== PCFS4 (Polyadenylation and cleavage factor homolog 4) in Arabidopsis thaliana ==

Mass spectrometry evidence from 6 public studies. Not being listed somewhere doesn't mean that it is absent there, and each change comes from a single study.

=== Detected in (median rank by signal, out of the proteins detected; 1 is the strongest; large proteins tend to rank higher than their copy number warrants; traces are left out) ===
- whole plant	rank 4700 of 10000 (1 study)

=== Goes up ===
- 150 mM NaCl for 2 days vs untreated, in Col-0 [seedlings of Arabidopsis thaliana Col-0]: quantified only in Col-0 salt (n=3)

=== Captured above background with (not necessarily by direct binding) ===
- BIN2-YFP-TurboID vs YFP-YFP-TurboID proximity labeling [transgenic Arabidopsis thaliana seedlings expressing TurboID fusions, grown 16 days on 14N or 15N medium]: 33-fold (n=2)
- GBPL3-TurboID-3HA pull-down vs wild-type control pull-down [streptavidin pull-downs from biotin-treated 7-day-old Arabidopsis thaliana seedlings]: quantified only in GBPL3 bait (n=2)
- ACINUS-TurboID vs TurboID-YFP control [streptavidin pull-downs from 10-day-old Arabidopsis thaliana seedlings]: 3.5-fold (n=3)
- ACINUSΔRSB-TurboID vs TurboID-YFP control [streptavidin pull-downs from 10-day-old Arabidopsis thaliana seedlings]: 3.5-fold (n=3)
- PININ-TurboID vs TurboID-YFP control [streptavidin pull-downs from 10-day-old Arabidopsis thaliana seedlings]: 4.8-fold (n=3)
- SR45-TurboID vs TurboID-YFP control [streptavidin pull-downs from 10-day-old Arabidopsis thaliana seedlings]: 2.7-fold (n=3)
- ACINUS ΔRSB-TurboID pull-down vs YFP-TurboID control [streptavidin pull-downs from biotin-treated Arabidopsis thaliana seedlings expressing TurboID fusions]: 2.4-fold (n=3)